Title: Uncharacterized protein (TGGT1_271935), Toxoplasma gondii

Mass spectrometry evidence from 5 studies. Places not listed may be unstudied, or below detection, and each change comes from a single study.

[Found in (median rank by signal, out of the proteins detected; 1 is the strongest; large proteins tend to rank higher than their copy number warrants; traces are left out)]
* cultured cells	no. 1400 of 2600 (1 study)
* tachyzoites	no. 2600 of 4400 (3 studies, 1200 to 3100)

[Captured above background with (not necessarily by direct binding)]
* TgTEP-TurboID vs wild type, 30 min biotin — streptavidin pull-downs of biotinylated proteins from Toxoplasma gondii RH tachyzoites — quantified only in TgTEP-TurboID 30 min (n=3)